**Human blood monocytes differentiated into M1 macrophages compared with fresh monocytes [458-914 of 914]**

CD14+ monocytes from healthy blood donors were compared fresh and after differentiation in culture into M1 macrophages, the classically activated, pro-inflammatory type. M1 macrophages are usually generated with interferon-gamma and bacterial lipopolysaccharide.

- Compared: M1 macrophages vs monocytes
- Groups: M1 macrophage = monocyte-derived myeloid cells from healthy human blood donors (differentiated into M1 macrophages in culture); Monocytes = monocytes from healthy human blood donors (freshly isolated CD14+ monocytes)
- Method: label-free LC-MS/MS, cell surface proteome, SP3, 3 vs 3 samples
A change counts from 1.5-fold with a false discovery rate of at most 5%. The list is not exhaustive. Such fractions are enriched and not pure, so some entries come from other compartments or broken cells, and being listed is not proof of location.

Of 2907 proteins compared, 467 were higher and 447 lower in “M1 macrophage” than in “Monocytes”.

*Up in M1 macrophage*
gene name	name	fold change	consistent replicates
ATP6AP1	V-type proton ATPase subunit S1	2.8×	2/2
MAOA	Amine oxidase [flavin-containing] A	2.8×	3/3
CD74	HLA class II histocompatibility antigen gamma chain	2.8×	3/3
DNAJA1	DnaJ homolog subfamily A member 1	2.7×	3/3
PSMD10	26S proteasome non-ATPase regulatory subunit 10	2.7×	3/3
P4HA1	Prolyl 4-hydroxylase subunit alpha-1	2.7×	3/3
GSN	Gelsolin	2.7×	3/3
CDS2	Phosphatidate cytidylyltransferase 2	2.7×	3/3
SCPEP1	Retinoid-inducible serine carboxypeptidase	2.7×	3/3
TIGAR	Fructose-2,6-bisphosphatase TIGAR	2.7×	3/3
CORO1C	Coronin-1C	2.7×	3/3
AP3M1	AP-3 complex subunit mu-1	2.7×	3/3
GPD2	Glycerol-3-phosphate dehydrogenase, mitochondrial	2.7×	3/3
POR	NADPH--cytochrome P450 reductase	2.7×	3/3
G6PD	Glucose-6-phosphate 1-dehydrogenase	2.7×	3/3
SLC27A3	Long-chain fatty acid transport protein 3	2.7×	3/3
CTSS	Cathepsin S	2.7×	3/3
SCAMP3	Secretory carrier-associated membrane protein 3	2.7×	3/3
PTPRE	Receptor-type tyrosine-protein phosphatase epsilon	2.7×	3/3
TRAFD1	TRAF-type zinc finger domain-containing protein 1	2.7×	2/2
SERPINH1	Serpin H1	2.7×	3/3
TYROBP	TYRO protein tyrosine kinase-binding protein	2.7×	3/3
AKR1A1	Aldo-keto reductase family 1 member A1	2.7×	3/3
LARP4B	La-related protein 4B	2.7×	2/2
CTNNA1	Catenin alpha-1	2.7×	2/2
CISD2	CDGSH iron-sulfur domain-containing protein 2	2.6×	3/3
CYB5R1	NADH-cytochrome b5 reductase 1	2.6×	3/3
MYO9B	Unconventional myosin-IXb	2.6×	3/3
CTSH	Pro-cathepsin H	2.6×	3/3
CLCN7	H(+)/Cl(-) exchange transporter 7	2.6×	3/3
VIM	Vimentin	2.6×	3/3
RAB7A	Ras-related protein Rab-7a	2.6×	3/3
TMEM214	Transmembrane protein 214	2.6×	3/3
GPX4	Phospholipid hydroperoxide glutathione peroxidase GPX4	2.5×	3/3
VDAC2	Non-selective voltage-gated ion channel VDAC2	2.5×	3/3
PLEKHO2	Pleckstrin homology domain-containing family O member 2	2.5×	3/3
HK2	Hexokinase-2	2.5×	3/3
PDXDC1	Pyridoxal-dependent decarboxylase domain-containing protein 1	2.5×	3/3
CUL2	Cullin-2	2.5×	3/3
EHD4	EH domain-containing protein 4	2.5×	3/3
WDR81	WD repeat-containing protein 81	2.5×	2/2
FCER1G	High affinity immunoglobulin epsilon receptor subunit gamma	2.5×	3/3
ANXA11	Annexin A11	2.5×	3/3
CKAP5	Cytoskeleton-associated protein 5	2.5×	3/3
RPL19	Large ribosomal subunit protein eL19	2.5×	3/3
VAPA	Vesicle-associated membrane protein-associated protein A	2.5×	3/3
TYMP	Thymidine phosphorylase	2.5×	3/3
IFIT5	Interferon-induced protein with tetratricopeptide repeats 5	2.5×	3/3
ATP6V1A	V-type proton ATPase catalytic subunit A	2.5×	3/3
ANXA2/ANXA2P2	Annexin A2	2.5×	3/3
TP53I11	Tumor protein p53-inducible protein 11	2.5×	3/3
HDLBP	Vigilin	2.5×	3/3
EMD	Emerin	2.4×	3/3
TXNRD1	Thioredoxin reductase 1, cytoplasmic	2.4×	3/3
HEBP1	Heme-binding protein 1	2.4×	3/3
CTSZ	Cathepsin Z	2.4×	3/3
TCIRG1	V-type proton ATPase 116 kDa subunit a 3	2.4×	3/3
GHDC	GH3 domain-containing protein	2.4×	2/2
DENND4B	DENN domain-containing protein 4B	2.4×	3/3
ATXN2L	Ataxin-2-like protein	2.4×	3/3
PARP4	Protein mono-ADP-ribosyltransferase PARP4	2.4×	3/3
PGRMC1	Membrane-associated progesterone receptor component 1	2.4×	3/3
CD2AP	CD2-associated protein	2.4×	3/3
EIF2AK2	Interferon-induced, double-stranded RNA-activated protein kinase	2.4×	3/3
IFI35	Interferon-induced 35 kDa protein	2.4×	3/3
PPIF	Peptidyl-prolyl cis-trans isomerase F, mitochondrial	2.3×	2/2
ABI1	Abl interactor 1	2.3×	3/3
DPP7	Dipeptidyl peptidase 2	2.3×	3/3
RRBP1	Ribosome-binding protein 1	2.3×	3/3
TPM4	Tropomyosin alpha-4 chain	2.3×	3/3
KIAA0930	Uncharacterized protein KIAA0930	2.3×	3/3
ATP1A1	Sodium/potassium-transporting ATPase subunit alpha-1	2.3×	3/3
RTN4	Reticulon-4	2.3×	3/3
ALDH3A2	Aldehyde dehydrogenase family 3 member A2	2.3×	3/3
PNPO	Pyridoxine-5'-phosphate oxidase	2.3×	3/3
FKBP4	Peptidyl-prolyl cis-trans isomerase FKBP4	2.3×	3/3
GSTO1	Glutathione S-transferase omega-1	2.3×	3/3
CERT1	Ceramide transfer protein	2.3×	3/3
GIGYF2	GRB10-interacting GYF protein 2	2.3×	3/3
SNX3	Sorting nexin-3	2.3×	3/3
OCIAD1	OCIA domain-containing protein 1	2.3×	3/3
RAP2B	Ras-related protein Rap-2b	2.3×	3/3
PTPN23	Tyrosine-protein phosphatase non-receptor type 23	2.3×	3/3
VMA12	Vacuolar ATPase assembly protein VMA12	2.3×	2/2
RENBP	N-acylglucosamine 2-epimerase	2.3×	3/3
DNAJB12	DnaJ homolog subfamily B member 12	2.3×	3/3
RBM47	RNA-binding protein 47	2.3×	2/2
STIP1	Stress-induced-phosphoprotein 1	2.3×	3/3
STK24	Serine/threonine-protein kinase 24	2.2×	3/3
IKBIP	Inhibitor of nuclear factor kappa-B kinase-interacting protein	2.2×	2/2
ACSL4	Long-chain-fatty-acid--CoA ligase 4	2.2×	3/3
CDK5	Cyclin-dependent kinase 5	2.2×	3/3
OAS2	2'-5'-oligoadenylate synthase 2	2.2×	3/3
MVP	Major vault protein	2.2×	3/3
LASP1	LIM and SH3 domain protein 1	2.2×	3/3
STARD3NL	STARD3 N-terminal-like protein	2.2×	2/2
FKBP2	Peptidyl-prolyl cis-trans isomerase FKBP2	2.2×	3/3
SLC16A3	Monocarboxylate transporter 4	2.2×	3/3
DLAT	Dihydrolipoyllysine-residue acetyltransferase component of pyruvate dehydrogenase complex, mitochondrial	2.2×	3/3
HSPA9	Stress-70 protein, mitochondrial	2.2×	3/3
PILRA	Paired immunoglobulin-like type 2 receptor alpha	2.2×	3/3
BASP1	Brain acid soluble protein 1	2.2×	3/3
SFXN3	Sideroflexin-3	2.2×	3/3
ATP6V0D1	V-type proton ATPase subunit d 1	2.2×	3/3
NECAP2	Adaptin ear-binding coat-associated protein 2	2.2×	3/3
ACSF2	Medium-chain acyl-CoA ligase ACSF2, mitochondrial	2.2×	3/3
HEXA	Beta-hexosaminidase subunit alpha	2.2×	3/3
ACOT9	Acyl-coenzyme A thioesterase 9, mitochondrial	2.2×	3/3
VAPB	Vesicle-associated membrane protein-associated protein B/C	2.2×	3/3
TRAP1	Heat shock protein 75 kDa, mitochondrial	2.2×	3/3
CHP1	Calcineurin B homologous protein 1	2.2×	3/3
ATP6V0C	V-type proton ATPase 16 kDa proteolipid subunit c	2.2×	2/2
TRAM1	Translocating chain-associated membrane protein 1	2.2×	3/3
LTA4H	Leukotriene A-4 hydrolase	2.2×	3/3
ZFYVE26	Zinc finger FYVE domain-containing protein 26	2.2×	3/3
HAGH	Hydroxyacylglutathione hydrolase, mitochondrial	2.2×	3/3
NRDC	Nardilysin	2.2×	3/3
TECR	Very-long-chain enoyl-CoA reductase	2.2×	3/3
EPB41L3	Erythrocyte membrane protein band 4.1 like 3	2.1×	3/3
PPP1R18	Phostensin	2.1×	3/3
NCSTN	Nicastrin	2.1×	3/3
LSP1	Lymphocyte-specific protein 1	2.1×	3/3
SCFD1	Sec1 family domain-containing protein 1	2.1×	3/3
PDIA3	Protein disulfide-isomerase A3	2.1×	3/3
CDC37	Hsp90 co-chaperone Cdc37	2.1×	3/3
EIF1	Eukaryotic translation initiation factor 1	2.1×	3/3
COLGALT1	Procollagen galactosyltransferase 1	2.1×	3/3
LRPAP1	Alpha-2-macroglobulin receptor-associated protein	2.1×	3/3
WBP2	WW domain-binding protein 2	2.1×	3/3
ATP6V1C1	V-type proton ATPase subunit C 1	2.1×	3/3
HMOX2	Heme oxygenase 2	2.1×	3/3
ATP6V1E1	V-type proton ATPase subunit E 1	2.1×	3/3
RRAGC	Ras-related GTP-binding protein C	2.1×	3/3
GPAT3	Glycerol-3-phosphate acyltransferase 3	2.1×	3/3
NRAS	GTPase NRas	2.1×	3/3
FASN	Fatty acid synthase	2×	3/3
STX11	Syntaxin-11	2×	3/3
RAB9A	Ras-related protein Rab-9A	2×	3/3
FUBP3	Far upstream element-binding protein 3	2×	3/3
MAT2B	Methionine adenosyltransferase 2 subunit beta	2×	3/3
EMC1	ER membrane protein complex subunit 1	2×	3/3
HSPE1	10 kDa heat shock protein, mitochondrial	2×	3/3
DHRS4	Dehydrogenase/reductase SDR family member 4	2×	3/3
CSDE1	Cold shock domain-containing protein E1	2×	3/3
AGL	Glycogen debranching enzyme	2×	3/3
TMEM109	Voltage-gated monoatomic cation channel TMEM109	2×	3/3
ACAT2	Acetyl-CoA acetyltransferase, cytosolic	2×	3/3
CD47	Leukocyte surface antigen CD47	2×	3/3
MESD	LRP chaperone MESD	2×	3/3
TMEM43	Transmembrane protein 43	2×	3/3
CALR	Calreticulin	2×	3/3
PDHX	Pyruvate dehydrogenase protein X component, mitochondrial	2×	3/3
USO1	General vesicular transport factor p115	1.9×	3/3
NIBAN2	Protein Niban 2	1.9×	3/3
MGAT1	Alpha-1,3-mannosyl-glycoprotein 2-beta-N-acetylglucosaminyltransferase	1.9×	3/3
RPS20	Small ribosomal subunit protein uS10	1.9×	3/3
SPG21	Maspardin	1.9×	3/3
ZC3HAV1	Zinc finger CCCH-type antiviral protein 1	1.9×	3/3
KTN1	Kinectin	1.9×	3/3
ATP5MG	ATP synthase F(0) complex subunit g, mitochondrial	1.9×	3/3
PDLIM7	PDZ and LIM domain protein 7	1.9×	3/3
ERO1A	ERO1-like protein alpha	1.9×	3/3
B2M	Beta-2-microglobulin	1.9×	3/3
TBC1D9B	TBC1 domain family member 9B	1.9×	3/3
ERAP1	Endoplasmic reticulum aminopeptidase 1	1.9×	3/3
COMT	Catechol O-methyltransferase	1.9×	3/3
PARP9	Protein mono-ADP-ribosyltransferase PARP9	1.9×	3/3
SYNJ2BP	Synaptojanin-2-binding protein	1.9×	3/3
RPL18	Large ribosomal subunit protein eL18	1.9×	3/3
VPS4A	Vacuolar protein sorting-associated protein 4A	1.9×	3/3
ANXA4	Annexin A4	1.9×	3/3
HK3	Hexokinase-3	1.9×	3/3
ARL8A	ADP-ribosylation factor-like protein 8A	1.9×	3/3
CARS2	Probable cysteine--tRNA ligase, mitochondrial	1.9×	3/3
SPCS2	Signal peptidase complex subunit 2	1.9×	3/3
VTI1B	Vesicle transport through interaction with t-SNAREs homolog 1B	1.9×	3/3
ETF1	Eukaryotic peptide chain release factor subunit 1	1.9×	3/3
IDE	Insulin-degrading enzyme	1.9×	3/3
EIF2A	Eukaryotic translation initiation factor 2A	1.9×	3/3
NMT1	Glycylpeptide N-tetradecanoyltransferase 1	1.9×	3/3
STX4	Syntaxin-4	1.9×	3/3
RPL36	Large ribosomal subunit protein eL36	1.9×	3/3
ATP2B1	Plasma membrane calcium-transporting ATPase 1	1.8×	3/3
LONP1	Lon protease homolog, mitochondrial	1.8×	3/3
PDIA6	Protein disulfide-isomerase A6	1.8×	3/3
ABCE1	ATP-binding cassette sub-family E member 1	1.8×	3/3
RAB10	Ras-related protein Rab-10	1.8×	3/3
TOM1	Target of Myb1 membrane trafficking protein	1.8×	3/3
CDV3	Protein CDV3 homolog	1.8×	3/3
DCTN2	Dynactin subunit 2	1.8×	3/3
FAHD2A/FAHD2B	Oxaloacetate tautomerase FAHD2A, mitochondrial	1.8×	3/3
SNAP23	Synaptosomal-associated protein 23	1.8×	3/3
EIF4G1	Eukaryotic translation initiation factor 4 gamma 1	1.8×	3/3
BSG	Basigin	1.8×	3/3
ATP6V1B2	V-type proton ATPase subunit B, brain isoform	1.8×	3/3
PRDX4	Peroxiredoxin-4	1.8×	3/3
M6PR	Cation-dependent mannose-6-phosphate receptor	1.8×	3/3
HTT	Huntingtin	1.8×	3/3
HSPA5	Endoplasmic reticulum chaperone BiP	1.8×	3/3
ACADVL	Very long-chain specific acyl-CoA dehydrogenase, mitochondrial	1.8×	3/3
SRPRA	Signal recognition particle receptor subunit alpha	1.8×	3/3
GOT1	Aspartate aminotransferase, cytoplasmic	1.8×	3/3
NSF	Vesicle-fusing ATPase	1.8×	3/3
PACSIN2	Protein kinase C and casein kinase substrate in neurons protein 2	1.8×	3/3
CAPRIN1	Caprin-1	1.8×	3/3
HLA-DMB	HLA class II histocompatibility antigen, DM beta chain	1.8×	3/3
WASF2	Actin-binding protein WASF2	1.8×	3/3
SRI	Sorcin	1.8×	3/3
LRRC59	Leucine-rich repeat-containing protein 59	1.8×	3/3
NCKAP1L	Nck-associated protein 1-like	1.8×	3/3
PIK3CG	Phosphatidylinositol 4,5-bisphosphate 3-kinase catalytic subunit gamma isoform	1.8×	3/3
PSMD4	26S proteasome non-ATPase regulatory subunit 4	1.8×	3/3
RRAS	Ras-related protein R-Ras	1.7×	3/3
ACAA2	3-ketoacyl-CoA thiolase, mitochondrial	1.7×	3/3
DECR1	2,4-dienoyl-CoA reductase [(3E)-enoyl-CoA-producing], mitochondrial	1.7×	3/3
GALNT2	Polypeptide N-acetylgalactosaminyltransferase 2	1.7×	3/3
AHNAK	Neuroblast differentiation-associated protein AHNAK	1.7×	3/3
HYOU1	Hypoxia up-regulated protein 1	1.7×	3/3
HSPA8	Heat shock cognate 71 kDa protein	1.7×	3/3
OGDH	2-oxoglutarate dehydrogenase complex component E1	1.7×	3/3
NSFL1C	NSFL1 cofactor p47	1.7×	3/3
CBR1	Carbonyl reductase [NADPH] 1	1.7×	3/3
GARS1	Glycine--tRNA ligase	1.7×	3/3
CYFIP1	Cytoplasmic FMR1-interacting protein 1	1.7×	3/3
PAPSS1	Bifunctional 3'-phosphoadenosine 5'-phosphosulfate synthase 1	1.7×	3/3
CDK5RAP3	CDK5 regulatory subunit-associated protein 3	1.7×	3/3
PTPN12	Tyrosine-protein phosphatase non-receptor type 12	1.7×	3/3
TPT1	Translationally-controlled tumor protein	1.7×	3/3
ATP5PD	ATP synthase peripheral stalk subunit d, mitochondrial	1.7×	3/3
DLST	Dihydrolipoyllysine-residue succinyltransferase component of 2-oxoglutarate dehydrogenase complex, mitochondrial	1.7×	3/3
PDXK	Pyridoxal kinase	1.7×	3/3
ACOX3	Peroxisomal acyl-coenzyme A oxidase 3	1.7×	3/3
PDIA4	Protein disulfide-isomerase A4	1.7×	3/3
ATP6V1H	V-type proton ATPase subunit H	1.6×	3/3
HSPA4	Heat shock 70 kDa protein 4	1.6×	3/3
P4HB	Protein disulfide-isomerase	1.6×	3/3
RPL27A	Large ribosomal subunit protein uL15	1.6×	3/3
RPS12	Small ribosomal subunit protein eS12	1.6×	3/3
EIF4G2	Eukaryotic translation initiation factor 4 gamma 2	1.6×	3/3
PEPD	Xaa-Pro dipeptidase	1.6×	3/3
IGF2R	Cation-independent mannose-6-phosphate receptor	1.6×	3/3
FERMT3	Fermitin family homolog 3	1.6×	3/3
ANXA5	Annexin A5	1.6×	3/3
MDH1	Malate dehydrogenase, cytoplasmic	1.6×	3/3
RNF213	E3 ubiquitin-protein ligase RNF213	1.5×	3/3
AP3B1	AP-3 complex subunit beta-1	1.5×	3/3
KARS1	Lysine--tRNA ligase	1.5×	3/3
SNX1	Sorting nexin-1	1.5×	3/3
PABPC1	Polyadenylate-binding protein 1	1.5×	3/3
FAM120A	Constitutive coactivator of PPAR-gamma-like protein 1	1.5×	3/3
COPG1	Coatomer subunit gamma-1	1.5×	3/3

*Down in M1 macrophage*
gene name	protein	fold change	consistent replicates
EEFSEC	Selenocysteine-specific elongation factor	2.3×	3/3
ATXN10	Ataxin-10	2.3×	3/3
USP39	Ubiquitin carboxyl-terminal hydrolase 39	2.3×	3/3
SNRPE	Small nuclear ribonucleoprotein E	2.3×	2/2
WDR82	WD repeat-containing protein 82	2.3×	3/3
DTYMK	Thymidylate kinase	2.3×	3/3
SAMSN1	SAM domain-containing protein SAMSN-1	2.3×	2/2
CHMP7	Charged multivesicular body protein 7	2.3×	3/3
SLC2A3/SLC2A14	Solute carrier family 2, facilitated glucose transporter member 3	2.3×	3/3
SFXN1	Sideroflexin-1	2.3×	3/3
ANKRD13A	Ankyrin repeat domain-containing protein 13A	2.3×	3/3
MYL12A	Myosin regulatory light chain 12A	2.3×	3/3
MAP2K3	Dual specificity mitogen-activated protein kinase kinase 3	2.3×	3/3
UNC13D	Protein unc-13 homolog D	2.3×	3/3
RUVBL1	RuvB-like 1	2.3×	3/3
APEX1	DNA repair nuclease/redox regulator APEX1	2.3×	3/3
MYO18A	Unconventional myosin-XVIIIa	2.3×	3/3
YWHAB	14-3-3 protein beta/alpha	2.3×	3/3
NUP210	Nuclear pore membrane glycoprotein 210	2.3×	3/3
PXN	Paxillin	2.3×	3/3
AHCTF1	Protein ELYS	2.2×	2/2
MEMO1	Protein MEMO1	2.2×	3/3
SUB1	Activated RNA polymerase II transcriptional coactivator p15	2.2×	3/3
GMFG	Glia maturation factor gamma	2.2×	3/3
HDGFL2	Hepatoma-derived growth factor-related protein 2	2.2×	3/3
PKN1	Serine/threonine-protein kinase N1	2.2×	3/3
CARHSP1	Calcium-regulated heat-stable protein 1	2.2×	3/3
PRKDC	DNA-dependent protein kinase catalytic subunit	2.2×	3/3
USP7	Ubiquitin carboxyl-terminal hydrolase 7	2.2×	3/3
PRDX2	Peroxiredoxin-2	2.2×	3/3
YWHAH	14-3-3 protein eta	2.2×	3/3
LYST	Lysosomal-trafficking regulator	2.2×	3/3
DNAJC8	DnaJ homolog subfamily C member 8	2.2×	3/3
TKT	Transketolase	2.2×	3/3
GRK2	Beta-adrenergic receptor kinase 1	2.2×	3/3
PTER	N-acetyltaurine hydrolase	2.2×	3/3
KDM3B	Lysine-specific demethylase 3B	2.2×	3/3
H3-7	Histone H3-7	2.2×	3/3
DIAPH1	Protein diaphanous homolog 1	2.2×	3/3
PNP	Purine nucleoside phosphorylase	2.2×	3/3
DDX39B	Spliceosome RNA helicase DDX39B	2.2×	3/3
GMPS	GMP synthase [glutamine-hydrolyzing]	2.1×	3/3
CCDC88B	Coiled-coil domain-containing protein 88B	2.1×	3/3
IVD	Isovaleryl-CoA dehydrogenase, mitochondrial	2.1×	3/3
MFN2	Mitofusin-2	2.1×	3/3
POLR2H	DNA-directed RNA polymerases I, II, and III subunit RPABC3	2.1×	3/3
HDAC1	Histone deacetylase 1	2.1×	3/3
HP1BP3	Heterochromatin protein 1-binding protein 3	2.1×	3/3
ANP32A	Acidic leucine-rich nuclear phosphoprotein 32 family member A	2.1×	3/3
SYK	Tyrosine-protein kinase SYK	2.1×	3/3
LRCH4	Leucine-rich repeat and calponin homology domain-containing protein 4	2.1×	3/3
SPTBN1	Spectrin beta chain, non-erythrocytic 1	2.1×	3/3
PAXX	Protein PAXX	2.1×	3/3
DPF2	Zinc finger protein ubi-d4	2.1×	3/3
SNX17	Sorting nexin-17	2.1×	3/3
TOP2B	DNA topoisomerase 2-beta	2.1×	3/3
WDR5	WD repeat-containing protein 5	2.1×	3/3
COG4	Conserved oligomeric Golgi complex subunit 4	2.1×	3/3
CAPNS1	Calpain small subunit 1	2.1×	3/3
SMARCC2	SWI/SNF complex subunit SMARCC2	2.1×	3/3
SMCR8	Guanine nucleotide exchange protein SMCR8	2.1×	3/3
POLR2A	DNA-directed RNA polymerase II subunit RPB1	2.1×	3/3
SNRPF	Small nuclear ribonucleoprotein F	2.1×	3/3
SORT1	Sortilin	2.1×	3/3
MACROH2A1	Core histone macro-H2A.1	2.1×	3/3
LMNB2	Lamin-B2	2.1×	3/3
TRIM4	E3 ubiquitin-protein ligase TRIM4	2.1×	3/3
RCC1	Regulator of chromosome condensation	2×	3/3
LRRK2	Leucine-rich repeat serine/threonine-protein kinase 2	2×	3/3
SRSF6	Serine/arginine-rich splicing factor 6	2×	3/3
AK2	Adenylate kinase 2, mitochondrial	2×	3/3
RBM12	RNA-binding protein 12	2×	3/3
SPTAN1	Spectrin alpha chain, non-erythrocytic 1	2×	3/3
TES	Testin	2×	3/3
XRCC5	X-ray repair cross-complementing protein 5	2×	3/3
LDHB	L-lactate dehydrogenase B chain	2×	3/3
CTBP1	C-terminal-binding protein 1	2×	3/3
MCTS1	Malignant T-cell-amplified sequence 1	2×	3/3
ALOX5AP	Arachidonate 5-lipoxygenase-activating protein	2×	3/3
EIF1AX/EIF1AY	Eukaryotic translation initiation factor 1A, X-chromosomal	2×	3/3
PPP1R8	Nuclear inhibitor of protein phosphatase 1	2×	3/3
LANCL1	Glutathione S-transferase LANCL1	2×	3/3
NCL	Nucleolin	2×	3/3
SMU1	WD40 repeat-containing protein SMU1	2×	3/3
AKAP8	A-kinase anchor protein 8	2×	3/3
PRP4K	Serine/threonine-protein kinase PRP4 homolog	2×	3/3
CPSF7	Cleavage and polyadenylation specificity factor subunit 7	2×	3/3
APBB1IP	Amyloid beta A4 precursor protein-binding family B member 1-interacting protein	2×	3/3
EIF4A3	Eukaryotic initiation factor 4A-III	2×	3/3
SRRT	Serrate RNA effector molecule homolog	2×	3/3
FMNL1	Formin-like protein 1	2×	3/3
MYO1G	Unconventional myosin-Ig	2×	3/3
NUP50	Nuclear pore complex protein Nup50	2×	3/3
RPS6KA3	Ribosomal protein S6 kinase alpha-3	2×	3/3
ADAM10	Disintegrin and metalloproteinase domain-containing protein 10	1.9×	3/3
RANBP1	Ran-specific GTPase-activating protein	1.9×	3/3
APPL1	DCC-interacting protein 13-alpha	1.9×	3/3
FAM98B	Protein FAM98B	1.9×	3/3
CTPS1	CTP synthase 1	1.9×	3/3
ABHD10	Palmitoyl-protein thioesterase ABHD10, mitochondrial	1.9×	3/3
ALDH4A1	Delta-1-pyrroline-5-carboxylate dehydrogenase, mitochondrial	1.9×	3/3
DCK	Deoxycytidine kinase	1.9×	3/3
FTO	Alpha-ketoglutarate-dependent dioxygenase FTO	1.9×	3/3
YWHAE	14-3-3 protein epsilon	1.9×	3/3
NAGA	Alpha-N-acetylgalactosaminidase	1.9×	3/3
INPP5D	Phosphatidylinositol 3,4,5-trisphosphate 5-phosphatase 1	1.9×	3/3
SKAP2	Src kinase-associated phosphoprotein 2	1.9×	3/3
ZC3H18	Zinc finger CCCH domain-containing protein 18	1.9×	3/3
BAZ1B	Tyrosine-protein kinase BAZ1B	1.9×	3/3
SRSF1	Serine/arginine-rich splicing factor 1	1.9×	3/3
IPO9	Importin-9	1.9×	3/3
CIAPIN1	Anamorsin	1.9×	3/3
RPA1	Replication protein A 70 kDa DNA-binding subunit	1.9×	3/3
DR1	Protein Dr1	1.9×	3/3
ACTL6A	Actin-like protein 6A	1.9×	3/3
NDUFA10	NADH dehydrogenase [ubiquinone] 1 alpha subcomplex subunit 10, mitochondrial	1.9×	3/3
DEK	Protein DEK	1.9×	3/3
PGM2	Phosphopentomutase	1.9×	3/3
SAMHD1	Deoxynucleoside triphosphate triphosphohydrolase SAMHD1	1.9×	3/3
NCDN	Neurochondrin	1.9×	3/3
HNRNPH1	Heterogeneous nuclear ribonucleoprotein H	1.8×	3/3
DOCK11	Dedicator of cytokinesis protein 11	1.8×	3/3
SSRP1	FACT complex subunit SSRP1	1.8×	3/3
ACIN1	Apoptotic chromatin condensation inducer in the nucleus	1.8×	3/3
ERLIN1	Erlin-1	1.8×	3/3
RBMX	RNA-binding motif protein, X chromosome	1.8×	3/3
GIMAP5	GTPase IMAP family member 5	1.8×	3/3
RASSF2	Ras association domain-containing protein 2	1.8×	3/3
PRKCB	Protein kinase C beta type	1.8×	3/3
ZNF207	BUB3-interacting and GLEBS motif-containing protein ZNF207	1.8×	3/3
ECPAS	Proteasome adapter and scaffold protein ECM29	1.8×	3/3
CNPY3	Protein canopy homolog 3	1.8×	3/3
PSIP1	PC4 and SFRS1-interacting protein	1.8×	3/3
HCFC1	Host cell factor 1	1.8×	3/3
ADK	Adenosine kinase	1.8×	3/3
METAP2	Methionine aminopeptidase 2	1.8×	3/3
NUP214	Nuclear pore complex protein Nup214	1.8×	3/3
VCL	Vinculin	1.8×	3/3
BUB3	Mitotic checkpoint protein BUB3	1.8×	3/3
LIG3	DNA ligase 3	1.8×	3/3
SAE1	SUMO-activating enzyme subunit 1	1.8×	3/3
PPM1F	Protein phosphatase 1F	1.8×	3/3
GAPDH	Glyceraldehyde-3-phosphate dehydrogenase	1.8×	3/3
JUNB	Transcription factor JunB	1.8×	3/3
CYBA	Cytochrome b-245 light chain	1.8×	3/3
HMGN1	Non-histone chromosomal protein HMG-14	1.8×	3/3
MYO1F	Unconventional myosin-If	1.8×	3/3
ANXA6	Annexin A6	1.8×	3/3
CD300A	CMRF35-like molecule 8	1.8×	3/3
PTBP1	Polypyrimidine tract-binding protein 1	1.8×	3/3
NONO	Non-POU domain-containing octamer-binding protein	1.8×	3/3
PECAM1	Platelet endothelial cell adhesion molecule	1.8×	3/3
IL16	Pro-interleukin-16	1.8×	3/3
SF1	Splicing factor 1	1.8×	3/3
FBL	rRNA 2'-O-methyltransferase fibrillarin	1.8×	3/3
PPP3CA	Protein phosphatase 3 catalytic subunit alpha	1.7×	3/3
MAP2K1	Dual specificity mitogen-activated protein kinase kinase 1	1.7×	3/3
MAGOHB	Protein mago nashi homolog 2	1.7×	3/3
SRP14	Signal recognition particle 14 kDa protein	1.7×	3/3
SFPQ	Splicing factor, proline- and glutamine-rich	1.7×	3/3
ELP3	Elongator complex protein 3	1.7×	3/3
MYH9	Myosin-9	1.7×	3/3
RBBP4	Histone-binding protein RBBP4	1.7×	3/3
CAPN2	Calpain-2 catalytic subunit	1.7×	3/3
KCTD12	BTB/POZ domain-containing protein KCTD12	1.7×	3/3
STK10	Serine/threonine-protein kinase 10	1.7×	3/3
ARHGAP30	Rho GTPase-activating protein 30	1.7×	3/3
PA2G4	Proliferation-associated protein 2G4	1.7×	3/3
ATM	Serine-protein kinase ATM	1.7×	3/3
EIF3B	Eukaryotic translation initiation factor 3 subunit B	1.7×	3/3
RBM25	RNA-binding protein 25	1.7×	3/3
NEK9	Serine/threonine-protein kinase Nek9	1.7×	3/3
HNRNPL	Heterogeneous nuclear ribonucleoprotein L	1.7×	3/3
SF3B1	Splicing factor 3B subunit 1	1.7×	3/3
SF3A3	Splicing factor 3A subunit 3	1.7×	3/3
FARSA	Phenylalanine--tRNA ligase alpha subunit	1.7×	3/3
DOCK2	Dedicator of cytokinesis protein 2	1.7×	3/3
HNRNPH3	Heterogeneous nuclear ribonucleoprotein H3	1.7×	3/3
SNU13	NHP2-like protein 1	1.6×	3/3
CASP1	Caspase-1	1.6×	3/3
SF3B3	Splicing factor 3B subunit 3	1.6×	3/3
POLR2B	DNA-directed RNA polymerase II subunit RPB2	1.6×	3/3
TPR	Nucleoprotein TPR	1.6×	3/3
HNRNPA2B1	Heterogeneous nuclear ribonucleoproteins A2/B1	1.6×	3/3
FLOT1	Flotillin-1	1.6×	3/3
OTUB1	Ubiquitin thioesterase OTUB1	1.6×	3/3
HSPA1B/HSPA1A	Heat shock 70 kDa protein 1B	1.6×	3/3
PFAS	Phosphoribosylformylglycinamidine synthase	1.6×	3/3
RHOA	Transforming protein RhoA	1.6×	3/3
HNRNPAB	Heterogeneous nuclear ribonucleoprotein A/B	1.6×	3/3
DHX9	ATP-dependent RNA helicase A	1.6×	3/3
PLXNB2	Plexin-B2	1.6×	3/3
SF3A1	Splicing factor 3A subunit 1	1.6×	3/3
ARRB2	Beta-arrestin-2	1.6×	3/3
SRSF3	Serine/arginine-rich splicing factor 3	1.6×	3/3
MT-CO2	Cytochrome c oxidase subunit 2	1.6×	3/3
RBM8A	RNA-binding protein 8A	1.6×	3/3
HNRNPK	Heterogeneous nuclear ribonucleoprotein K	1.6×	3/3
EZR	Ezrin	1.5×	3/3
HNRNPA3	Heterogeneous nuclear ribonucleoprotein A3	1.5×	3/3
GPI	Glucose-6-phosphate isomerase	1.5×	3/3
SNRNP200	U5 small nuclear ribonucleoprotein 200 kDa helicase	1.5×	3/3
DDX17	Probable ATP-dependent RNA helicase DDX17	1.5×	3/3
PRPF8	Pre-mRNA-processing-splicing factor 8	1.5×	3/3
EIF3E	Eukaryotic translation initiation factor 3 subunit E	1.5×	3/3
PTPRC	Receptor-type tyrosine-protein phosphatase C	1.5×	3/3